Cer 18:2;O2/20:0

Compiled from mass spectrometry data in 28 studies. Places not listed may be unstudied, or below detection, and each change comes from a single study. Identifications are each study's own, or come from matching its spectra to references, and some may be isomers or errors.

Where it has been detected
blood plasma (Homo sapiens); 3 studies
liver (Mus musculus); 3 studies
heart (Mus musculus); 2 studies
blood plasma (Mus musculus); 2 studies
basal ganglia (Mus musculus); 2 studies
cerebellum (Mus musculus); 2 studies
cerebral cortex (Mus musculus); 2 studies
hippocampus (Mus musculus); 2 studies
hypothalamus (Mus musculus); 2 studies
medulla (Mus musculus); 2 studies
midbrain (Mus musculus); 2 studies
olfactory bulb (Mus musculus); 2 studies
pons (Mus musculus); 2 studies
thalamus (Mus musculus); 2 studies
subcutaneous adipose tissue (Homo sapiens); 1 study
visceral adipose tissue (Homo sapiens); 1 study
melanoma xenograft tumor (Homo sapiens with Mus musculus); 1 study
esophagus (Homo sapiens); 1 study
Jurkat cells (Homo sapiens); 1 study
activated T cell blasts (Homo sapiens); 1 study
bone (Homo sapiens); 1 study
aortic valve (Homo sapiens); 1 study
feces (Homo sapiens); 1 study
HT-1080 cells (Homo sapiens); 1 study
brain (Mesocricetus auratus); 1 study
brain (Mus musculus); 1 study
eye (Mus musculus); 1 study
kidney (Mus musculus); 1 study
small intestine (Mus musculus); 1 study
white adipose tissue (Mus musculus); 1 study
blood serum (Mus musculus); 1 study
lung (Mus musculus); 1 study
lung (Mus musculus with Mycobacterium tuberculosis); 1 study
inguinal adipose tissue (Mus musculus); 1 study
perigonadal adipose tissue (Mus musculus); 1 study
liver tumor (Mus musculus); 1 study

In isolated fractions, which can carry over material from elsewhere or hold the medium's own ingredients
corpus luteum, lipid droplets (Bos taurus); 1 study
heart, mitochondria (Mus musculus); 1 study
kidney cortex, mitochondria (Rattus norvegicus); 1 study

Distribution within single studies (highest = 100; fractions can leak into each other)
Mus musculus: hypothalamus 100, cerebral cortex 64, basal ganglia 61, hippocampus 59, down to olfactory bulb 17

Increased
fibrotic vs mildly diseased section — tricuspid aortic valve tissue from female patients with fibro-calcific aortic valve disease — 2.9-fold (n=6)
calcific vs mildly diseased section — tricuspid aortic valve tissue from female patients with fibro-calcific aortic valve disease — 4.2-fold (n=6)
calcific vs mildly diseased section — tricuspid aortic valve tissue from male patients with fibro-calcific aortic valve disease — 2.7-fold (n=8)
calcific vs mildly diseased section — bicuspid aortic valve tissue from female patients with fibro-calcific aortic valve disease — 5.9-fold (n=4)
calcific vs mildly diseased section — bicuspid aortic valve tissue from male patients with fibro-calcific aortic valve disease — 2.3-fold (n=4)
high-fat diet vs chow diet, both with plain water — serum of adult male C57BL/6 mice — 2.4-fold (n=11)
esophageal adenocarcinoma vs healthy normal esophagus — esophageal biopsy tissue from patients — 2-fold (n=10)
colorectal cancer vs healthy controls — human feces — 2.2-fold (n=30)
obese vs lean, subcutaneous depot — subcutaneous white adipose tissue pools from humans — 3-fold (n=3)
obese vs lean, visceral depot — visceral white adipose tissue pools from humans — 2.4-fold (n=3)

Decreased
bacterial sphingomyelinase (3 h) vs untreated — human T cell blasts activated in vitro from peripheral blood mononuclear cells with IL-2 and PHA — 1.7-fold (n=5)
swim training (4 weeks) vs non-swimming — blood plasma of adult male FVB/N mice — 1.7-fold (n=6)
deoxycholic acid in drinking water vs plain water, both on chow diet — serum of adult male C57BL/6 mice — 1.7-fold (n=11)
transverse aortic constriction vs sham, in Pla2g6 wild-type mice — hearts of adult male C57BL/6J mice — 1.6-fold (n=4)
bacterial sphingomyelinase (3 h) vs untreated — human Jurkat T cells — 1.5-fold (n=5)
12 weeks after Mycobacterium tuberculosis infection vs uninfected — lung of adult female BALB/c mice — 1.9-fold (n=5)

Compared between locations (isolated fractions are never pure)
cerebellum vs cerebral cortex — brain regions of 92-week-old wild-type C57BL/6N mice — 3.3-fold lower (n=16)
olfactory bulb vs cerebral cortex — brain regions of 92-week-old wild-type C57BL/6N mice — 3.7-fold lower (n=15)
visceral vs subcutaneous adipose tissue, obese — Homo sapiens — 1.7-fold higher (n=6)